B3GALT7 – Beta-1,3-galactosyltransferase 7 in Arabidopsis thaliana

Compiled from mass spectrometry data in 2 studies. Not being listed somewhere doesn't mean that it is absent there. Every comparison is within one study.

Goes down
- seeds of Arabidopsis thaliana accession Col-0; imbibed (48 h) vs after-ripened seeds, monosomal fraction: 4.3× (n=3)
- seeds of Arabidopsis thaliana accession Cvi-0; imbibed (48 h) vs after-ripened seeds, monosomal fraction: 9.4× (n=3)
- Arabidopsis thaliana cell suspension cultures; light-grown vs dark-grown: 1.8× (n=4)